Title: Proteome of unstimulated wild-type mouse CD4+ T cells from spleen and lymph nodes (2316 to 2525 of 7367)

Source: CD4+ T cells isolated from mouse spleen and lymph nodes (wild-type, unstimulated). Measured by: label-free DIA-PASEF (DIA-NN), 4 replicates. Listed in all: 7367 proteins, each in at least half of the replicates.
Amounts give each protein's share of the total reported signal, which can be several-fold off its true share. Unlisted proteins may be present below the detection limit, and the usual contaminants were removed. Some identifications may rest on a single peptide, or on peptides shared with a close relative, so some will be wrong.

  Cars2 [Q8BYM8]	78 ppm
  Atp1b3 [P97370]	78 ppm
  Fhod1 [Q6P9Q4]	78 ppm
  Sdhd [Q9CXV1]	78 ppm
  Nt5c3b [Q3UFY7]	78 ppm
  Plgrkt [Q9D3P8]	78 ppm
  Aaas [P58742]	78 ppm
  Frmd8 [Q3UFK8]	78 ppm
  Ugp2 [Q91ZJ5]	78 ppm
  Ppig [A2AR02]	78 ppm
  Map2k3 [O09110]	78 ppm
  Utp3 [Q9JI13]	78 ppm
  Hspbap1 [Q8BK58]	78 ppm
  Ccdc12 [Q8R344]	77 ppm
  Eml4 [Q3UMY5]	77 ppm
  Mrps26 [Q80ZS3]	77 ppm
  Exosc3 [Q7TQK4]	77 ppm
  Atg3 [Q9CPX6]	77 ppm
  Myo1f [P70248]	77 ppm
  Sec16a [E9QAT4]	77 ppm
  Anxa1 [P10107]	77 ppm
  Map2k4 [P47809]	77 ppm
  Pabpn1 [Q8CCS6]	77 ppm
  Ifi203 [O35368]	77 ppm
  Serpinh1 [P19324]	77 ppm
  Nr2c2 [P49117]	77 ppm
  Crnkl1 [P63154]	77 ppm
  Fli1 [P26323]	77 ppm
  Alg8 [Q6P8H8]	77 ppm
  Uba3 [Q8C878]	77 ppm
  Brpf3 [B2KF05]	77 ppm
  Sdad1 [Q80UZ2]	77 ppm
  Utp14a [Q640M1]	77 ppm
  Zmiz2 [Q8CIE2]	77 ppm
  Dnajb6 [O54946]	77 ppm
  Lemd3 [Q9WU40]	77 ppm
  Slc12a7 [Q9WVL3]	77 ppm
  Nol6 [Q8R5K4]	77 ppm
  Sipa1 [P46062]	77 ppm
  Sugp1 [Q8CH02]	77 ppm
  Exosc10 [P56960]	77 ppm
  Actn2 [Q9JI91]	77 ppm, seen in 3 of 4
  Myo9b [Q9QY06]	77 ppm
  Arhgap27 [A2AB59]	76 ppm
  Bysl [O54825]	76 ppm
  Ccl21a [P84444]	76 ppm
  Anp32e [P97822]	76 ppm
  Prkaa1 [Q5EG47]	76 ppm
  Morc3 [F7BJB9]	76 ppm
  Nrm [Q8VC65]	76 ppm
  Nol12 [Q8BG17]	76 ppm
  Plekho2 [Q8K124]	76 ppm
  Nosip [Q9D6T0]	76 ppm
  Pmpcb [Q9CXT8]	76 ppm
  Lactb2 [Q99KR3]	76 ppm
  Yars2 [Q8BYL4]	76 ppm
  Qrsl1 [Q9CZN8]	76 ppm
  Kmt2d [Q6PDK2]	76 ppm
  Lage3 [Q9CR70]	76 ppm
  Rnf40 [Q3U319]	76 ppm
  Ube3a [O08759]	76 ppm
  Wrnip1 [Q91XU0]	76 ppm
  Slirp [Q9D8T7]	76 ppm
  Traf3ip3 [Q8C0G2]	76 ppm
  Hat1 [Q8BY71]	76 ppm
  C030006K11Rik [Q9D1W4]	76 ppm
  Ap2a1 [P17426]	76 ppm
  Acadsb [Q9DBL1]	76 ppm
  Dcaf13 [Q6PAC3]	75 ppm
  Srp14 [P16254]	75 ppm
  Sdf2l1 [Q9ESP1]	75 ppm
  Htra2 [Q9JIY5]	75 ppm
  Map4k1 [P70218]	75 ppm
  Synj1 [Q8CHC4]	75 ppm
  Nfatc1 [O88942]	75 ppm
  Parn [Q8VDG3]	75 ppm
  Dynlt1 [P51807]	75 ppm
  Atp1b1 [P14094]	75 ppm
  Clasp2 [Q8BRT1]	75 ppm
  Rbm34 [Q8C5L7]	75 ppm
  Eloa [Q8CB77]	75 ppm
  Isg20l2 [Q3U1G5]	75 ppm
  Trrap [A0A1D5RLL4]	75 ppm
  Phrf1 [A6H619]	75 ppm
  Ndufb9 [Q9CQJ8]	75 ppm
  Rcor1 [Q8CFE3]	75 ppm
  Zhx2 [Q8C0C0]	75 ppm
  Efl1 [Q8C0D5]	75 ppm
  Anxa4 [P97429]	75 ppm
  Cdk9 [Q99J95]	75 ppm
  Casp6 [O08738]	75 ppm
  Ncbp3 [Q8BZR9]	75 ppm
  Rgs14 [P97492]	75 ppm
  Ncbp2 [Q9CQ49]	74 ppm
  Ddx54 [Q8K4L0]	74 ppm
  Ubqln4 [Q99NB8]	74 ppm
  Dhx29 [Q6PGC1]	74 ppm
  Csnk2a1 [Q60737]	74 ppm
  Nomo1 [Q6GQT9]	74 ppm
  Zpr1 [Q62384]	74 ppm
  Smc5 [Q8CG46]	74 ppm
  Zc3h7a [E9PWW6]	74 ppm
  Dhx8 [A2A4P0]	74 ppm
  Eipr1 [Q8K0G5]	74 ppm
  Mrpl58 [Q8R035]	74 ppm
  Utp25 [Q8BTT6]	74 ppm
  M6pr [P24668]	74 ppm
  Otulinl [Q3TVP5]	74 ppm
  Cryzl1 [Q921W4]	74 ppm
  Pfkfb3 [A2AUP1]	74 ppm
  Cyth1 [Q9QX11]	74 ppm
  Plbd1 [Q8VCI0]	74 ppm
  Tomm20 [Q9DCC8]	74 ppm
  Hsd11b1 [P50172]	74 ppm
  Gbe1 [Q9D6Y9]	74 ppm
  Rtf2 [Q99K95]	74 ppm
  Lmf1 [Q3U3R4]	74 ppm
  Atad2 [G3X963]	74 ppm
  Wdr26 [Q8C6G8]	74 ppm
  Ppa2 [Q91VM9]	73 ppm
  Trmt2a [Q8BNV1]	73 ppm
  Mrps34 [Q9JIK9]	73 ppm
  Il10rb [Q61190]	73 ppm
  Cbr4 [Q91VT4]	73 ppm
  Mrpl41 [Q9CQN7]	73 ppm
  Tpd52 [Q62393]	73 ppm
  Emg1 [O35130]	73 ppm
  Poglut1 [Q8BYB9]	73 ppm
  Rfx1 [P48377]	73 ppm
  Mta3 [Q924K8]	73 ppm
  Stx7 [O70439]	73 ppm
  Clic4 [Q9QYB1]	73 ppm
  Tnip1 [Q9WUU8]	73 ppm
  Trac [P01849]	73 ppm
  Prkcd [P28867]	73 ppm
  Snx27 [Q3UHD6]	73 ppm
  Czib [Q8BHG2]	73 ppm
  Fto [Q8BGW1]	73 ppm
  Eif2d [Q61211]	73 ppm
  Madd [Q80U28]	73 ppm
  Apoe [P08226]	73 ppm
  Setdb1 [O88974]	73 ppm
  Myd88 [P22366]	73 ppm
  Hars2 [Q99KK9]	73 ppm
  Dhrs7 [Q9CXR1]	72 ppm
  Vps72 [Q62481]	72 ppm
  Chd3 [B1AR17]	72 ppm
  Adgre5 [Q9Z0M6]	72 ppm
  Tmem123 [Q91Z22]	72 ppm
  Mrpl38 [Q8K2M0]	72 ppm
  Mepce [Q8K3A9]	72 ppm
  Sec63 [Q8VHE0]	72 ppm
  Cops8 [Q8VBV7]	72 ppm
  Ankfy1 [Q810B6]	72 ppm
  Dapl1 [Q9D757]	72 ppm
  Scamp2 [Q9ERN0]	72 ppm
  Ep400 [Q8CHI8]	72 ppm
  Mrpl37 [Q921S7]	72 ppm
  Commd3 [Q63829]	72 ppm
  Taf9 [Q8VI33]	72 ppm
  Scnm1 [Q8K136]	72 ppm
  Dtx3l [Q3UIR3]	72 ppm
  Crot [Q9DC50]	71 ppm
  Eif2b3 [B1AUN2]	71 ppm
  Cirbp [P60824]	71 ppm
  Gfer [P56213]	71 ppm
  Kcnk10 [Q8BUW1]	71 ppm
  Runx1 [Q03347]	71 ppm
  Cops5 [O35864]	71 ppm
  Cmc2 [Q8K199]	71 ppm
  Mob4 [Q6PEB6]	71 ppm
  Ciapin1 [Q8WTY4]	71 ppm
  Bpnt1 [Q9Z0S1]	71 ppm
  Birc6 [O88738]	71 ppm
  Sqor [Q9R112]	71 ppm
  Gfm1 [Q8K0D5]	71 ppm
  Lonp1 [Q8CGK3]	71 ppm
  Rpa3 [Q9CQ71]	71 ppm
  Usp24 [B1AY13]	71 ppm
  Ppwd1 [Q8CEC6]	71 ppm
  Ppp1r10 [Q80W00]	71 ppm
  Gtf2a2 [Q80ZM7]	71 ppm
  Adar [Q99MU3]	71 ppm
  Trappc4 [Q9ES56]	71 ppm
  Map4k2 [Q61161]	71 ppm
  Bcl7c [O08664]	71 ppm
  Gabarap [Q9DCD6]	71 ppm
  Eef1akmt1 [Q9CY45]	71 ppm
  Ndrg1 [Q62433]	71 ppm
  Stat5b [P42232]	71 ppm
  Fcf1 [Q9CTH6]	71 ppm
  Clptm1l [Q8BXA5]	71 ppm
  Cdv3 [Q4VAA2]	70 ppm
  Mdp1 [Q9D967]	70 ppm
  Isg20 [Q9JL16]	70 ppm
  Ndufaf3 [Q9JKL4]	70 ppm
  Lars1 [Q8BMJ2]	70 ppm
  Aimp2 [Q8R010]	70 ppm
  Elac2 [Q80Y81]	70 ppm
  Dnaja3 [Q99M87]	70 ppm
  Nnt [Q61941]	70 ppm, seen in 2 of 4
  Lama5 [Q61001]	70 ppm
  Tapbpl [Q8VD31]	70 ppm
  Imp3 [Q921Y2]	70 ppm
  Mrps7 [Q80X85]	70 ppm
  Trim25 [Q61510]	70 ppm
  Arfgap2 [Q99K28]	70 ppm
  Smc2 [Q8CG48]	70 ppm
  Uprt [B1AVZ0]	70 ppm
  Fubp3 [A2AJ72]	70 ppm